== OST2 – Dolichyl-diphosphooligosaccharide--protein glycosyltransferase subunit OST2 in Saccharomyces cerevisiae ==

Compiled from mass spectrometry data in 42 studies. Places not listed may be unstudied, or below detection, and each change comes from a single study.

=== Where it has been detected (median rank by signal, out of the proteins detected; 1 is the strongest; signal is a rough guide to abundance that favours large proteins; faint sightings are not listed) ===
• cultured cells  #1600 of 3500 (36 studies, middle half 1200 to 1900)

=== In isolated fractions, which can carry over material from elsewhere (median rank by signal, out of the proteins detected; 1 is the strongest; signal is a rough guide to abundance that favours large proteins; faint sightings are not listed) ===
• cultured cells, 6,000 g pellet  #460 of 4000 (1 study)
• cultured cells, 1,000 g pellet  #590 of 3900 (1 study)
• cultured cells, 3,000 g pellet  #600 of 3900 (1 study)
• cultured cells, vacuolar membrane  #500 of 2600 (1 study)
• cultured cells, mitochondria  #620 of 4100 (1 study)
• cultured cells, 12,000 g pellet  #610 of 3600 (1 study)

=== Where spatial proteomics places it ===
• endoplasmic reticulum  yeast cells

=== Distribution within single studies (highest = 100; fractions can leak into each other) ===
• fractions of cultured cells: ER membranes, Rtn1 immunoisolation 100, carbonate-washed membranes 23, crude membranes 9, whole 3
• fractions of cultured cells: 6,000 g pellet 100, 3,000 g pellet 86, 1,000 g pellet 75, 12,000 g pellet 56, down to 24,000 g pellet 15

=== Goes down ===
• chromatin fraction of alpha-factor G1-arrested Saccharomyces cerevisiae cells | Zeocin vs untreated, in wild-type cells | 1.6× (n=3)
• clarified lysate of Saccharomyces cerevisiae BY4742 cells from log-phase culture | desiccated and rehydrated soluble fraction vs total lysate | 3.4× (n=3)